Lipid species in liver of PBS-gavaged control mice (Mus musculus) (1 to 151 of 303)

Mice were given phosphate-buffered saline by oral gavage once a week for 12 weeks. They served as controls in a study of polystyrene micro- and nanoplastic ingestion. Liver lipids were extracted with a chloroform–methanol method and measured by direct-infusion shotgun mass spectrometry in positive ion mode. Species were quantified against spiked internal standards. Most are named by lipid class and total carbons:double bonds, and many sphingolipids by sphingoid base and N-acyl chain.

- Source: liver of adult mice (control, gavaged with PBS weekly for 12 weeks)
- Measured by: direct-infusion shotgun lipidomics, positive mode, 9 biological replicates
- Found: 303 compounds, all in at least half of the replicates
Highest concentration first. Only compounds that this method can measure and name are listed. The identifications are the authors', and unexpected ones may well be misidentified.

1. PC 34:2
2. PC 36:4
3. PC 34:1
4. PC 38:6
5. PC 36:3
6. PC 38:4
7. PC 36:2
8. PC 38:5
9. TG 52:3
10. TG 52:2
11. PE 38:4
12. PE 38:6
13. PC 40:6
14. PC 38:3
15. TG 50:2
16. TG 52:4
17. PC 40:7
18. PC 36:1
19. PC 34:3
20. PC 32:1
21. PC 32:0
22. PE 38:5
23. PE 36:4
24. PC 36:5
25. LPC 16:0
26. TG 50:3
27. TG 50:1
28. PC 40:5
29. TG 54:5
30. PE 40:6
31. PC 38:7
32. PE 40:7
33. SM 18:1;O2/24:1
34. PE 34:2
35. PE 36:3
36. TG 54:3
37. SM 18:1;O2/24:0
38. PE 36:2
39. SM 18:1;O2/16:0
40. TG 54:6
41. LPC 18:0
42. PC 38:2
43. LPC 18:2
44. PS 38:4
45. LPC 18:1
46. TG 52:5
47. LPC 20:4
48. PS 40:6
49. PC 40:4
50. PC 32:2
51. LPC 22:6
52. CE 18:1
53. TG 48:2
54. DG 34:2
55. DG 34:1
56. PE 34:1
57. TG 48:1
58. PE 40:5
59. TG 56:7
60. TG 50:4
61. PC 34:4
62. LPC O-18:0
63. TG 56:6
64. DG 36:2
65. SM 18:1;O2/22:1
66. DG 36:3
67. PE 36:5
68. PE 38:7
69. TG 54:7
70. SM 28:1;O2
71. CE 18:2
72. LPC 20:3
73. PC 42:7
74. PC O-38:4
75. PC 36:6
76. PC 42:3
77. PC O-34:0
78. TG 51:2
79. Cer 18:1;O2/24:1
80. PS 38:6
81. PC 38:1
82. TG 53:3
83. PS 36:4
84. PE 36:1
85. PC 42:6
86. TG 56:8
87. PG 34:1
88. PC 40:3
89. PE 34:3
90. PE 40:4
91. TG 51:3
92. TG 56:4
93. PS 40:5
94. CE 16:1
95. PS 38:3
96. SM 18:1;O2/18:0
97. LPE 18:0
98. PC 30:0
99. LPE 16:0
100. TG 53:2
101. LPC 16:1
102. Cer 18:1;O2/22:0
103. LPE 20:4
104. TG 53:4
105. PC O-38:3
106. SM 18:1;O2/26:0
107. TG 58:8
108. Cer 18:1;O2/24:0
109. DG 34:3
110. DG 32:1
111. LPC 22:5
112. HexCer 18:1;O2/22:0
113. TG 58:7
114. PC 42:5
115. TG 52:6
116. LPE 22:6
117. PS 36:1
118. PS 36:2
119. DG 36:4
120. PC 42:4
121. LPE 18:1
122. PS 40:4
123. PS 38:5
124. TG 53:6
125. TG 53:7
126. TG 58:6
127. MG 16:0
128. PE 38:2
129. Cer 18:1;O2/16:0
130. HexCer 18:1;O2/24:1
131. PC 40:2
132. TG 49:2
133. CE 20:4
134. CE 16:0
135. TG 58:9
136. HexCer 18:1;O2/24:0
137. DG 38:2
138. TG 48:0
139. PS 40:7
140. DG 38:3
141. PC O-34:1	detected in 7 of 9
142. PC 32:3
143. PC 30:1
144. DG 32:0
145. PG 36:2
146. DG 36:1
147. DG 38:4
148. MG 18:0
149. TG 49:1
150. PA 34:1
151. PC O-36:1

Phosphatidylcholines dominate the profile, led by PC 34:2, PC 36:4, PC 34:1 and PC 38:6, which typically pair palmitate with linoleate, arachidonate, oleate and docosahexaenoate respectively. The most abundant stored neutral lipids are TG 52:3 and TG 52:2.